First-trimester serum proteins in human pregnancies that later developed preeclampsia versus uncomplicated pregnancies

Serum was drawn in the first trimester from pregnant women and compared between those who later developed preeclampsia and matched women whose pregnancies stayed uncomplicated. Preeclampsia is a pregnancy disorder of new-onset hypertension with proteinuria or organ involvement, rooted in abnormal placental development. At the time of sampling none of the women had the disease, so any differences are candidate early predictors.

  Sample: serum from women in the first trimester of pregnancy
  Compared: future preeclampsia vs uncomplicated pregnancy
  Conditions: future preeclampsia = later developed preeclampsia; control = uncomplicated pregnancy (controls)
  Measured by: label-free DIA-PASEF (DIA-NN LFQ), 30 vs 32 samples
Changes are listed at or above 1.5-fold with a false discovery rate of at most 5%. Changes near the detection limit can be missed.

Of 317 proteins tested, 3 were higher and 5 lower in “future preeclampsia” than in “control”.

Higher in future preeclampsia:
gene_name	description	factor	same_direction_in
IGHV2-5	Immunoglobulin heavy variable 2-5	2.3×	24/27
IGHA2	Immunoglobulin heavy constant alpha 2	1.6×	25/30
VNN1	Pantetheinase	1.5×	29/30

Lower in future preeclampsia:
symbol	protein_name	factor	same_direction_in
IGHV3-64D	Immunoglobulin heavy variable 3-64D	2.6×	14/16
CFHR4	Complement factor H-related protein 4	1.9×	25/27
IGHV1-46	Immunoglobulin heavy variable 1-46	1.9×	28/29
C1QB	Complement C1q subcomponent subunit B	1.7×	30/30
IGHV3-64	Immunoglobulin heavy variable 3-64	1.6×	9/11

Among the proteins that differ are lower complement C1q subunit B and complement factor H-related protein 4 in the women who later developed preeclampsia. Several other changes are immunoglobulin heavy-chain variable segments. These segments reflect each person's antibody repertoire, so they vary widely between individuals and may not generalise beyond this cohort.